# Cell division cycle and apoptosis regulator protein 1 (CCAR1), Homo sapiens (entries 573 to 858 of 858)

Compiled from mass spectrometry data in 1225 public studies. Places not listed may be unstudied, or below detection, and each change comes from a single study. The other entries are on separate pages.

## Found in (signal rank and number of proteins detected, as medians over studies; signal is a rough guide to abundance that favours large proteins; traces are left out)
• blastocyst; rank 2000 of 5800 (1 study)
• gingival fibroblasts (Homo sapiens with Human alphaherpesvirus 1); rank 1900 of 5200 (1 study)
• pancreatic stroma; rank 1900 of 5300 (1 study)
• NCI-H1650 cells; rank 1500 of 3300 (1 study)
• LN-229 cells; rank 1400 of 2900 (1 study)
• endometrium; rank 1700 of 4000 (1 study)
• aortic smooth muscle cells; rank 1900 of 5300 (1 study)
• WPMY-1 cells; rank 1500 of 3100 (1 study)
• liver spheroids; rank 2100 of 5900 (1 study)
• skeletal muscle myotubes; rank 1600 of 3400 (2 studies, 1300 to 1900)
• pelvis; rank 2000 of 5400 (1 study)
• HGEK-16 gingival keratinocytes (Homo sapiens with Aggregatibacter aphrophilus with Aggregatibacter actinomycetemcomitans); rank 1500 of 3300 (1 study)
• HGEK-16 gingival keratinocytes (Homo sapiens with Aggregatibacter actinomycetemcomitans); rank 1500 of 3300 (1 study)
• KURAMOCHI cells; rank 1900 of 5100 (1 study)
• lung; rank 1900 of 4700 (7 studies, 73 to 2600)
• MO3.13 cells; rank 1300 of 2400 (2 studies, 1000 to 1600)
• neural stem cell spheroids; rank 1400 of 2600 (1 study)
• adrenal medulla; rank 1300 of 2400 (1 study)
• telencephalic organoids; rank 2100 of 5900 (1 study)
• skin mast cells; rank 1500 of 2900 (1 study)
• ECRF24 cells; rank 1600 of 3300 (1 study)
• HepAD38 cells; rank 1800 of 4400 (1 study)
• metastatic tumor; rank 1200 of 2100 (1 study)
• liver metastasis; rank 2300 of 7000 (1 study)
• pancreatic cancer cell lines; rank 1600 of 3500 (1 study)
• nasal epithelium ALI culture; rank 1800 of 4300 (1 study)
• esophagus; rank 2100 of 5800 (3 studies, 1900 to 2100)
• pancreatic tumor epithelium; rank 1600 of 3200 (1 study)
• differentiated neural progenitor cells; rank 2100 of 5900 (1 study)
• olfactory neuroepithelial cells; rank 1500 of 2900 (1 study)
• HGEK-16 gingival keratinocytes (Homo sapiens with Aggregatibacter aphrophilus); rank 1600 of 3300 (1 study)
• PC-3 and PC-3M cells; rank 1400 of 2600 (1 study)
• UMRC-2 cells; rank 1400 of 2400 (1 study)
• Tig120 fibroblasts; rank 1700 of 3500 (1 study)
• iPSC-derived cardiomyocyte differentiation culture; rank 1900 of 4400 (1 study)
• podocytes; rank 1500 of 2700 (2 studies, 1200 to 1700)
• H4 cells; rank 2000 of 5100 (1 study)
• HepaRG cells; rank 1300 of 2200 (1 study)
• PANC-1 and stellate cell co-culture; rank 1300 of 2200 (1 study)
• NLF cells; rank 1700 of 3600 (1 study)
• skull; rank 1900 of 4200 (2 studies, 1800 to 2000)
• pelvis bone marrow; rank 2100 of 5500 (1 study)
• left atrium; rank 2100 of 5300 (1 study)
• diffuse intrinsic pontine glioma cells; rank 1500 of 2600 (1 study)
• colon mucosa; rank 1800 of 3700 (4 studies, 930 to 2200)
• adipose-derived stem cells; rank 1600 of 3100 (1 study)
• nasal epithelium ALI culture (Homo sapiens with Severe acute respiratory syndrome coronavirus 2); rank 1900 of 4300 (1 study)
• hepatocytes; rank 2000 of 4600 (4 studies, 1500 to 2500)
• heart left ventricle; rank 2400 of 6800 (2 studies, 2100 to 2700)
• SNU-387 cells; rank 2300 of 6300 (2 studies, 2300 to 2400)
• kidney cortex; rank 2300 of 6200 (1 study)
• monocyte-derived macrophages; rank 2200 of 5700 (6 studies, 1800 to 3200)
• CD8+ T cell clones; rank 1600 of 2800 (1 study)
• small airway; rank 1500 of 2600 (1 study)
• cerebellum; rank 1800 of 3700 (3 studies, 1400 to 1900)
• Purkinje cells; rank 1800 of 3400 (1 study)
• dermal fibroblasts; rank 2300 of 5700 (9 studies, middle half 2000 to 2900)
• SK-HEP-1 cells; rank 1800 of 3600 (1 study)
• LX-2 cells; rank 2600 of 7300 (2 studies, 1900 to 3300)
• cultured adipocytes; rank 2300 of 6000 (1 study)
• macrophages; rank 1800 of 3600 (2 studies, 1500 to 2200)
• monocytes (Homo sapiens with Zika virus); rank 1600 of 2800 (1 study)
• 786-O cells; rank 1400 of 2200 (1 study)
• H1975 cells; rank 1700 of 3000 (1 study)
• OMM2.5 cells; rank 1800 of 3400 (1 study)
• colon goblet cells; rank 2500 of 6800 (1 study)
• neuroepithelial stem cells; rank 1700 of 3200 (1 study)
• PL45 cells; rank 1500 of 2500 (1 study)
• C3A cells; rank 1800 of 3400 (1 study)
• skin organoid epidermis; rank 2600 of 7100 (1 study)
• SK-MEL-239 cells; rank 2100 of 4700 (1 study)
• intestinal organoid monolayers (Homo sapiens with microbial community); rank 2500 of 6300 (1 study)
• right atrium; rank 2200 of 5200 (2 studies, 1800 to 2700)
• MDA-MB-415 cells; rank 2000 of 4000 (1 study)
• neutrophils; rank 1700 of 3100 (4 studies, 840 to 2100)
• SUIT-2 cells; rank 1600 of 2500 (1 study)
• thoracic aorta; rank 2600 of 6800 (1 study)
• ReN-derived astrocytes; rank 1500 of 2300 (1 study)
• H1688 cells; rank 1500 of 2200 (1 study)
• circulating osteoprogenitor cells; rank 1700 of 2900 (1 study)
• kidney tubules; rank 2200 of 5000 (1 study)
• epidermis of skin equivalent; rank 1900 of 3700 (1 study)
• RCC4 cells; rank 2500 of 6300 (1 study)
• adrenal gland; rank 2700 of 6900 (2 studies, 2500 to 2800)
• hepatocyte spheroids; rank 1800 of 3100 (1 study)
• intrahepatic cholangiocarcinoma cell lines; rank 1700 of 2700 (1 study)
• H1944 cells; rank 1700 of 2700 (1 study)
• HEK293A cells; rank 2100 of 4400 (1 study)
• microglia; rank 2800 of 7200 (1 study)
• SGBS preadipocytes; rank 1700 of 2600 (1 study)
• A375R cells; rank 2400 of 5600 (1 study)
• C1R cells; rank 1500 of 2200 (1 study)
• cholangiocytes; rank 2800 of 7500 (1 study)
• iPSC-derived midbrain dopaminergic neurons; rank 2700 of 6800 (2 studies, 2400 to 3000)
• meibomian gland carcinoma cells; rank 2000 of 3800 (1 study)
• HMEC-1 cells; rank 1900 of 3300 (1 study)
• epithelium overlying fibroblastic foci; rank 1700 of 2500 (1 study)
• teratoma; rank 1900 of 3400 (1 study)
• kidney; rank 2200 of 4200 (4 studies, 1400 to 2600)
• SiHa cells (Homo sapiens with Human papillomavirus type 16); rank 2100 of 3900 (1 study)
• brain; rank 2300 of 4900 (4 studies, 1300 to 2900)
• melanoma tumor; rank 1700 of 2700 (1 study)
• rectal cancer; rank 2100 of 4000 (1 study)
• HCC1937 cells; rank 2200 of 4100 (1 study)
• KGN cells; rank 2200 of 4100 (3 studies, 1500 to 2200)
• cardiac fibroblasts; rank 1700 of 2400 (1 study)
• HPDE cells; rank 1700 of 2500 (1 study)
• bone marrow mesenchymal progenitor cells; rank 2000 of 3500 (1 study)
• skull bone marrow; rank 2300 of 4300 (1 study)
• myotubes; rank 2000 of 3500 (2 studies, 1400 to 2700)
• thyroid gland; rank 2200 of 4100 (2 studies, 2000 to 2400)
• HFF-1 cells (Homo sapiens with Monkeypox virus); rank 1900 of 3000 (1 study)
• skeletal muscle; rank 2500 of 5100 (1 study)
• cardiac microtissue; rank 2000 of 3300 (1 study)
• dental pulp stem cells; rank 2300 of 4400 (1 study)
• ileum; rank 2100 of 3500 (1 study)
• monocyte-derived mature dendritic cells (Homo sapiens with Human alphaherpesvirus 2); rank 2200 of 3900 (1 study)
• jejunal enterocytes; rank 2800 of 6200 (1 study)
• myoblasts (Homo sapiens with Zika virus); rank 2100 of 3300 (1 study)
• iPSC-derived macrophages; rank 2400 of 4500 (4 studies, 2000 to 2500)
• differentiated neurons; rank 2100 of 3200 (1 study)
• glioblastoma tumor; rank 2100 of 3100 (1 study)
• primary hepatocytes; rank 2700 of 5400 (2 studies, 2400 to 3000)
• liver; rank 2600 of 4800 (17 studies, middle half 2400 to 2900)
• head and neck squamous cell carcinoma tumor; rank 3500 of 9200 (1 study)
• jejunal enteroids; rank 3100 of 6700 (1 study)
• myoblasts; rank 2200 of 3400 (1 study)
• monocyte-derived mature dendritic cells; rank 2400 of 3900 (1 study)
• IMR-90 cells; rank 3300 of 7500 (1 study)
• MCF7-TR cells; rank 2200 of 3100 (1 study)
• vertebra bone marrow; rank 2900 of 5400 (1 study)
• pancreatic stellate cells; rank 2600 of 4200 (1 study)
• hepatocyte-like cells; rank 2300 of 3300 (1 study)
• paraganglioma; rank 2400 of 3500 (1 study)
• bone marrow stromal stem cells; rank 2400 of 3700 (1 study)
• white matter; rank 3500 of 6900 (1 study)
• mature monocyte-derived dendritic cells; rank 2600 of 3800 (1 study)
• jejunal mucosa; rank 3400 of 6400 (1 study)
• cerebral cortex; rank 3300 of 6200 (2 studies, 2700 to 3900)
• bronchoalveolar lavage fluid; rank 2900 of 4600 (1 study)
• left ventricle; rank 3200 of 5600 (2 studies, 2200 to 4200)
• monocyte-derived mature dendritic cells (Homo sapiens with Human alphaherpesvirus 1); rank 2700 of 3900 (1 study)
• urinary bladder; rank 3000 of 4600 (1 study)
• intracellular in epithelial cells (Pseudomonas aeruginosa with Homo sapiens); rank 2900 of 4200 (1 study)
• interventricular septum; rank 3300 of 5400 (1 study)
• hippocampus; rank 3300 of 4700 (2 studies, 2900 to 3700)
• hippocampal graft (Homo sapiens with Mus musculus); rank 4300 of 7600 (1 study)

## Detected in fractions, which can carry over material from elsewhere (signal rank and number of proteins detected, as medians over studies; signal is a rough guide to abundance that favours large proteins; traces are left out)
• HEK293 cells, Sarkosyl-soluble fraction; rank 92 of 3300 (1 study)
• Huh7 cells, nucleus; rank 140 of 4200 (1 study)
• retina, lysis buffer extract; rank 160 of 4400 (1 study)
• RPE1 cells, chromatin; rank 200 of 4600 (1 study)
• fibroblasts, nucleus (Homo sapiens with Murine respirovirus); rank 270 of 6600 (1 study)
• fibroblasts, nucleus; rank 280 of 6600 (1 study)
• HL-60 cells, nucleus; rank 140 of 1300 (1 study)
• HAP1 cells, nucleus; rank 230 of 2400 (1 study)
• REH cells, nucleus; rank 200 of 1400 (1 study)
• KBM-7 cells, chromatin; rank 320 of 3200 (1 study)
• K562 cells, NP-40-soluble fraction; rank 450 of 5400 (1 study)
• U2OS cells, nucleus; rank 360 of 3100 (1 study)
• U2OS cells, microtubule-enriched residue; rank 360 of 2800 (1 study)
• Jurkat cells, nucleus; rank 320 of 1900 (1 study)
• BEAS-2B cells, nucleus; rank 440 of 3600 (1 study)
• HEK293 cells, chromatin; rank 500 of 4500 (1 study)
• HEK293 cells, polysome fractions 9-10; rank 420 of 2900 (1 study)
• MDA-MB-231 cells, nucleus; rank 570 of 4600 (1 study)
• HEK293 cells, nucleoplasm; rank 520 of 3700 (2 studies, 400 to 630)
• HEK293F cells, nucleus; rank 610 of 5100 (1 study)
• PC-3 cells, membranes; rank 580 of 4600 (1 study)
• SU-DHL-5 cells, chromatin; rank 580 of 3400 (1 study)
• rhabdomyosarcoma cells, membranes; rank 680 of 4500 (1 study)
• naive pluripotent stem cells, chromatin; rank 790 of 5600 (1 study)
• MCF7 cells, extracellular vesicles; rank 550 of 2600 (1 study)
• HCT116 cells, nucleus; rank 620 of 3100 (4 studies, 160 to 1000)
• HD-MB03 cells, nucleus; rank 540 of 2200 (1 study)
• HEK293T cells, microsomes; rank 890 of 5600 (1 study)
• HBEC34-KT cells, culture medium; rank 880 of 5000 (1 study)
• fetal cortex cerebroids, cellular CHAPS-soluble fraction; rank 650 of 2700 (1 study)
• AC16 cells, extracellular vesicles; rank 590 of 2000 (1 study)
• MDA-MB-231 cells, sheddome supernatant; rank 600 of 2100 (1 study)
• fibroblasts, mitochondria; rank 660 of 2300 (1 study)
• foreskin fibroblasts, nucleus; rank 930 of 4500 (1 study)
• kidney organoids, cellular fraction; rank 960 of 4100 (1 study)
• fetal cortex cerebroids, soluble ECM fraction; rank 820 of 2800 (1 study)
• iPSC-derived cortical neurons, insoluble fraction; rank 960 of 3200 (1 study)
• HEK293 cells, soluble fraction; rank 1200 of 4200 (1 study)
• BLaER1 cells, chromatin; rank 1300 of 4800 (1 study)
• colorectal cancer cell lines, culture medium; rank 1200 of 4100 (1 study)
• LS1034 cells, culture medium; rank 1500 of 5700 (1 study)
• engineered vascular tissue, ECM-enriched extract (guanidine); rank 2000 of 7800 (1 study)
• engineered vascular tissue, soluble extract; rank 2400 of 8100 (1 study)

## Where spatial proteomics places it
• nucleus (UniProt gives cytoplasm and perinuclear region); U2OS cells, NCI-H1568 cells, NCI-H1975 cells, NCI-H2009 cells, NCI-H727 cells, Flp-In 293 cells, liver, HEK293 cells, SGBS adipocytes, SGBS preadipocytes, CFBE41o- cells

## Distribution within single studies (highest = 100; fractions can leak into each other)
• MDA-MB-453 cells 100, SUM185PE cells 90, HCC1599 cells 72, HCC1937 cells 69, down to HCC2157 cells 43
• RS4;11 cells cell surface 100, EBV B lymphoblastoid cells cell surface 98, BV-173 cells cell surface 75, SUP-B15 cells cell surface 43, down to BEL-1 cells cell surface 15
• A375 cells 100, RPMI-7951 cells 98, G-361 cells 65, SK-MEL-1 cells 64, down to SK-MEL-3 cells 37
• induced pluripotent stem cells 100, iPSC-derived endothelial cells 44, HUVEC 32
• stromal vascular fraction 100, white adipose tissue 48, adipocytes 34
• HuH-1 cells 100, HepG2 cells 87, Hep3B cells 75, PLC/PRF/5 cells 73, down to HLF cells 34
• K562 cells 100, A431 cells 66, BLM cells 59, MCF7 cells 58, down to NCI-H1975 cells 47
• HuH-1 cells 100, HepG2 cells 86, PH5CH-LTm cells 82, PH5CM-LTb1 cells 79, down to HLF cells 34
• GIN8 cells 100, GIN28 cells 94, GIN31 cells 87, astrocytes 47
• A2780 cells 100, IGROV1 cells 93, SK-OV-3 cells 78, ES-2 cells 76, down to KURAMOCHI cells 45
• fractions of neural stem cells: nucleus 100, whole 46, cytosol 40
• fractions of HEK293T cells: whole 100, microsomes 54, SEC61b-positive ER membrane vesicles 38

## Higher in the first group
• development group (neonates and infants) vs children and adults, in brain microvessels isolated from post-mortem human cortex: 1.6-fold (n=10)
• cerebral amyloid angiopathy vs non-demented controls (Braak 0-3), in frontal cortex tissue homogenates from human donors: 1.5-fold (n=5)
• HNF4A DNA-binding domain deletion vs wild type, at day 9, in hepatic progenitor cells (day 9 of differentiation) derived from human embryonic stem cells: 1.6-fold (n=4)
• day 7 vs day 0 of differentiation, in human imBMEP-A immortalized bone marrow erythroid progenitor cells: 1.5-fold (n=8)
• 9 days of differentiation vs undifferentiated iPSCs, in human iPSC-derived NGN2-induced glial-free excitatory neurons (igNeurons) differentiated from iPSCs: 9.5-fold (n=3)
• day 40 neurons vs undifferentiated iPSCs, in human iPSC-derived NGN2-induced glial-free excitatory neurons (igNeurons) differentiated from iPSCs: 2.2-fold (n=3)
• iPSC 201B7 vs parental dermal fibroblasts, in human induced pluripotent stem cells 201B7 vs human dermal fibroblasts HDF1388 in culture: 2.6-fold (n=3)
• 10-fold excess cysteine vs complete medium (24 h), in human K562 cells: 1.7-fold (n=4)
• hepatocellular carcinoma tumor vs adjacent non-tumor tissue, in liver tissue from patients with hepatocellular carcinoma: 2.3-fold (n=124)
• vvDD-IL2 vaccinia virus infection vs mock, in human PANC-1 pancreatic carcinoma cells: 1.3-fold (n=4)
• PRLX-93936 (500 nM, 10 h) vs DMSO, in human PANC-1 pancreatic cancer cells: 1.8-fold (n=3)
• pancreatoblastoma vs normal, in formalin-fixed paraffin-embedded pancreas tissue from people: 1.8-fold (n=9)
• pancreatoblastoma vs acinar cell carcinoma, in formalin-fixed paraffin-embedded pancreas tissue from people: 1.6-fold (n=10)
• formic acid vs water resuspension of the pellet, in proteinase K-resistant amyloid-enriched pellet from human RT4 bladder cancer cells: 6.4-fold (n=3)
• 2 days after wounding vs 1 day after wounding, in full-thickness skin biopsies from leg wounds of healthy older adults: 1.4-fold (n=14)
• 7 days after wounding vs 1 day after wounding, in full-thickness skin biopsies from leg wounds of healthy older adults: 1.4-fold (n=14)
• oxaliplatin vs untreated, both with scramble siRNA, in human SW620 colorectal cancer cells: 1.9-fold (n=3)
• oxaliplatin vs untreated, both with OGT knockdown, in human SW620 colorectal cancer cells: 1.6-fold (n=3)
• SW620 vs SW480 cells, in human SW620 colorectal adenocarcinoma cells vs human SW480 colorectal adenocarcinoma cells: 1.5-fold (n=3)
• 1 mM glyoxal (48 h) vs untreated, in primary human umbilical vein endothelial cells (HUVEC): 1.7-fold (n=4)

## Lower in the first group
• EBV infection (2 days) vs uninfected, in primary B cells isolated from human peripheral blood and cultured: 1.3-fold (n=3)
• EBV infection (4 days) vs uninfected, in primary B cells isolated from human peripheral blood and cultured: 1.5-fold (n=3)
• EBV infection (7 days) vs uninfected, in primary B cells isolated from human peripheral blood and cultured: 1.4-fold (n=3)
• EBV infection (14 days) vs uninfected, in primary B cells isolated from human peripheral blood and cultured: 1.4-fold (n=3)
• EBV infection (28 days) vs uninfected, in primary B cells isolated from human peripheral blood and cultured: 1.5-fold (n=3)
• cortical organoids (IDMA medium) vs undifferentiated iPSCs, in 10-week cortical organoids differentiated from human induced pluripotent stem cells vs human induced pluripotent stem cells (UCLiOO017-A-1 line): 1.8-fold (n=3)
• cortical organoids (BrainPhys medium) vs undifferentiated iPSCs, in 10-week cortical organoids differentiated from human induced pluripotent stem cells vs human induced pluripotent stem cells (UCLiOO017-A-1 line): 2.2-fold (n=3)
• conversion into adipocyte-like cells vs non-converted fibroblasts, in normal human dermal fibroblasts cultured in vitro: 1.9-fold (n=6)
• 3D bioreactor vs 2D plate culture, exomeres, in conditioned medium of human DiFi colorectal cancer cells: 5.6-fold (n=3)
• 5 µM FRB44 vs untreated, in patient-derived GNS166 glioma stem cells cultured as adherent neural stem cell cultures: 1.7-fold (n=4)
• 5 µM FRB56 vs untreated, in patient-derived GNS166 glioma stem cells cultured as adherent neural stem cell cultures: 1.6-fold (n=4)
• cysteine-free medium vs complete medium (24 h), in human HEK293T cells: 1.9-fold (n=4)
• MLN4924 vs DMSO in cysteine-free medium, in human HEK293T cells: 1.7-fold (n=4)
• day 12 of hepatogenic differentiation vs day 0 undifferentiated, in human induced pluripotent stem cells undergoing hepatogenic differentiation: 1.7-fold (n=4)
• day 12 of HC3X differentiation vs day 0 undifferentiated, in human induced pluripotent stem cells undergoing hepatogenic differentiation: 2-fold (n=4)
• ionizing radiation-induced senescence vs proliferating cells, in human hTERT RPE-1 retinal pigment epithelial cells: 2.1-fold (n=4)
• day 2 vs day 0 of neuronal differentiation, in H9 human embryonic stem cells differentiating into induced neurons by NGN2 induction: 1.4-fold (n=2)
• pro-fibrotic conditions (no bFGF, higher seeding density) vs control (bFGF), in decellularized extracellular matrix deposited by iPSC-derived cardiac fibroblasts: 1.9-fold (n=3)
• day 60 vs day 5 of maturation, wild type, in human iPSC-derived cardiomyocytes: 2.7-fold (n=3)
• day 60 vs day 5 of maturation, cTnC D65A mutant, in human iPSC-derived cardiomyocytes: 5.1-fold (n=3)
• iPSC-derived endothelial cells (day 21) vs undifferentiated iPSCs, in human iPSC-derived endothelial cells vs human induced pluripotent stem cells: 2.2-fold (n=3)
• MYLIP knockdown vs non-targeting control, in lysosomes isolated by Lyso-IP from human K562 CRISPRi cells (total lysosomal extract): 1.4-fold (n=3)
• ATP6V1E1 knockdown vs non-targeting control, in lysosomes isolated by Lyso-IP from human K562 CRISPRi cells (total lysosomal extract): 1.7-fold (n=3)
• fibrotic honeycomb airways vs non-fibrotic control airways, in airway cells laser-microdissected from human lung tissue sections: 1.8-fold (n=6)
• STARD7 shRNA knockdown vs control shRNA, in human MCF7 breast cancer cells: 1.6-fold (n=3)
• palbociclib (7 days) vs DMSO, in serum-containing medium, in human MDA-MB-231 breast cancer cells: 1.6-fold (n=2)
• palbociclib (7 days) vs DMSO, serum-free medium for the last 24 h, in human MDA-MB-231 breast cancer cells: 1.5-fold (n=3)
• wheldone (1 µM, 24 h) vs DMSO, in human OV231 ovarian cancer cells: 1.8-fold (n=3)
• wheldone (1 µM, 24 h) vs DMSO, in human OVCAR3 ovarian cancer cells: 1.5-fold (n=3)
• PC3 prostate cancer cells vs benign RWPE-1 cells, both in MEM, in human PC3 prostate cancer cells vs human RWPE-1 benign prostate epithelial cells: 1.7-fold (n=3)
• hypoxia (1% O2, 24 h) vs normoxia (20% O2, 24 h), in primary proximal tubular epithelial cells cultured from human kidney: 1.4-fold (n=3)
• day 8 vs day 0 of neuronal induction, 2D culture, in human ReNcell neural stem cells differentiated into neurons: 1.3-fold (n=2)
• day 18 vs day 0 of neuronal induction, 2D culture, in human ReNcell neural stem cells differentiated into neurons: 1.6-fold (n=2)
• palbociclib alone (enlarged) vs palbociclib plus Torin1 for 6 days, in human RPE1 cells arrested in G1 with palbociclib: 1.3-fold (n=3)

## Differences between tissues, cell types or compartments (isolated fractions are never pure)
• embryonal carcinoma cells vs foreskin fibroblasts, in Homo sapiens: 1.5-fold higher (n=3)
• primary adipocytes vs stromal vascular fraction, in Homo sapiens: 2.8-fold lower (n=7)
• CAF secretome vs colorectal cancer cell secretome, in Homo sapiens culture medium: 1.4-fold lower (n=9)
• nucleus vs cytosol, resting cells, in Homo sapiens CD4+ T cells: 6.9-fold higher (n=3)
• isolated cerebral vessels vs bulk cortical tissue, in cortical brain tissue of healthy adult humans: 2.5-fold higher (n=4)
• nucleus vs cytoplasm in mock-infected cells, in Homo sapiens cultured cells: 82-fold higher (n=4)
• foreskin fibroblasts vs H9 embryonic stem cells, in Homo sapiens: 1.4-fold lower (n=3)
• foreskin fibroblasts vs HS980 embryonic stem cells, in Homo sapiens: 1.3-fold lower (n=3)
• nuclear vs cytoplasmic fraction, mock-infected, in Homo sapiens foreskin fibroblasts: 3.5-fold higher (n=3)
• HCT116 vs HCT15 cells, both with BSA vehicle, in Homo sapiens: 1.6-fold lower (n=6)
• nuclear fraction vs cytoplasmic fraction, in Homo sapiens HEK293F cells: 11-fold higher (n=4)
• microsomes vs cell lysate, in human HEK293T cells expressing cleavable epitope-tagged REEP5: 1.6-fold lower (n=3)
• microsomes vs cell lysate, in human HEK293T cells expressing cleavable epitope-tagged SEC61b: 2-fold lower (n=3)
• HUVECs vs iPSCs, in Homo sapiens: 2.8-fold lower (n=3)
• neurites vs somata, wild-type ZNF804A, in Homo sapiens iPSC-derived cortical neurons: 2.8-fold lower (n=5)
• 100,000 g pellet vs 10,000 g pellet, in extracellular vesicles from conditioned medium of human Jurkat cells: 2.3-fold lower (n=3)
• KURAMOCHI vs NIHOVCAR3 cells, in Homo sapiens: 1.6-fold lower (n=6)
• KURAMOCHI vs CAOV3 cells, in Homo sapiens: 1.7-fold lower (n=6)
• CD44-negative GLAST-negative oligodendrocyte-like cells vs CD44-positive GLAST-positive astrocyte-like cells, in sorted cells of the IDH1-mutant astrocytoma-derived line LGG275 after growth factor withdrawal: 1.6-fold higher (n=3)
• nucleus vs whole cell input, in human neural stem cells: 2.2-fold higher (n=4)
• nucleus vs cytosol, in human neural stem cells: 2.5-fold higher (n=4)
• whole adipose tissue vs stromal vascular fraction, in Homo sapiens: 1.6-fold lower (n=7)

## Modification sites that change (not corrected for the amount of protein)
• S1149 phosphorylation (Q8IX12): vvDD-IL2 vaccinia virus infection vs mock, in human PANC-1 pancreatic carcinoma cells: 1.6-fold higher (n=4)
• S697 phosphorylation (Q8IX12): 4 days vs 0 min of differentiation, in human pluripotent stem cells differentiating into cerebral organoids: 1.5-fold higher (n=4)
• S832 phosphorylation (Q8IX12): vvDD-IL2 vaccinia virus infection vs mock, in human PANC-1 pancreatic carcinoma cells: 1.5-fold higher (n=4)
• S832 phosphorylation (Q8IX12): soluble Siglec-9 glycopolypeptide vs vehicle, both with LPS for 5 min, in CMAS knockout THP-1 macrophages stimulated with LPS: 1.3-fold higher (n=3)
• S832 phosphorylation (Q8IX12): lipid-tethered Siglec-9 glycopolypeptide vs vehicle, both with LPS for 5 min, in CMAS knockout THP-1 macrophages stimulated with LPS: 1.7-fold higher (n=3)
• T1008 phosphorylation (Q8IX12): 10% serum (10 min) vs untreated, in human BT-474 cells: 7.1-fold higher (n=4)
• T627 phosphorylation (Q8IX12): lapatinib (24 h) vs DMSO, in human OE19 oesophageal adenocarcinoma cells: 1.6-fold higher (n=3)